Title: Metabolites identified across tissues of black locust (Robinia pseudoacacia)

Black locust (Robinia pseudoacacia) is a nitrogen-fixing leguminous tree from North America that is now widespread elsewhere. Extracts from several of its tissues were combined and analysed by liquid chromatography with tandem mass spectrometry to build a reference set of compounds. Compounds were named by matching their fragment spectra to library spectra, with redundant spectra removed.

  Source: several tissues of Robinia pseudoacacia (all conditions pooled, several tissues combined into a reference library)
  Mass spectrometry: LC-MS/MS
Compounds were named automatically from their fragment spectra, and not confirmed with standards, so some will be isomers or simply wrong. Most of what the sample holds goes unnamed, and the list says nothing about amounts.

  2-Isopropylmalic acid
  3,4,5-Trimethoxyphenol
  4-Acetamidobutanoic acid
  5'-Methylthioadenosine
  Anthranilic acid
  Choline
  Citric acid
  Epigallocatechin
  Hypaphorine
  Jasmonic acid
  Loliolide
  Malic acid
  Methyl ferulate
  N-Acetylphenylalanine
  N6-Threonylcarbamoyladenosine
  Nicotinamide riboside
  Pantothenic acid
  Phenylacetylaspartic acid
  Phenylalanine
  Phenylethanolamine
  Phloretin
  Prunetin
  Quinic acid
  Resveratrol
  Riboflavin
  Syringetin
  Tetrahydroharman-3-carboxylic acid
  Tryptophan
  Vestitol
  Vicenin 2

Several of the matches are phenolics typical of legumes, including the isoflavone prunetin and the isoflavan vestitol, alongside flavonoids such as syringetin, epigallocatechin and the flavone C-glycoside vicenin 2. Common primary metabolites such as citric, malic and quinic acids, phenylalanine and tryptophan also appear. Each name rests on a library match in a single run, so individual identifications should be treated as tentative.